Title: Drosophila melanogaster Hop – Hsp70/Hsp90 organizing protein homolog

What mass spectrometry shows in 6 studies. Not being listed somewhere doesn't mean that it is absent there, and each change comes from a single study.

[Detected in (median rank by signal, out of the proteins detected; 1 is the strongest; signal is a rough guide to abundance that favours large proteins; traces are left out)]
- S2R+ cells: #160 of 4200 (1 study)
- whole body: #320 of 3100 (1 study)
- midgut: #770 of 2400 (1 study)
- prepupa: #3500 of 6900 (1 study)
- larva: #3200 of 5000 (1 study)

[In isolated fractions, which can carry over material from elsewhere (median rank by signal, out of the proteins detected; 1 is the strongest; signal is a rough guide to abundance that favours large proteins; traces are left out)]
- L2-4 cells, cytoplasm: #95 of 3300 (1 study)
- L2-4 cells, membranes: #140 of 3900 (1 study)
- L2-4 cells, soluble nuclear extract: #160 of 3800 (1 study)
- L2-4 cells, chromatin: #210 of 3400 (1 study)
- S2 cells, lipid droplets: #260 of 4100 (1 study)
- L2-4 cells, final pellet: #510 of 3300 (1 study)

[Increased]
- Fl(2)d knockdown vs lacZ control knockdown — Drosophila S2R+ cells — 1.5x (n=4)